Title: Mus musculus Lrrc24 – Leucine-rich repeat-containing protein 24 [Q8BHA1]

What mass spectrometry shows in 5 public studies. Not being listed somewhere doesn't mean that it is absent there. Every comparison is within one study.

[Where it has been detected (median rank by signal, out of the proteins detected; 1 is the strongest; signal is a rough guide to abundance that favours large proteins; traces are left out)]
- primary neurons | no. 3600 of 9200 (1 study)
- MIN6 cells | no. 3600 of 8300 (1 study)
- cortical neurons | no. 5300 of 8600 (1 study)
- hippocampus | no. 5700 of 8400 (1 study)
- brain | no. 6500 of 11000 (1 study)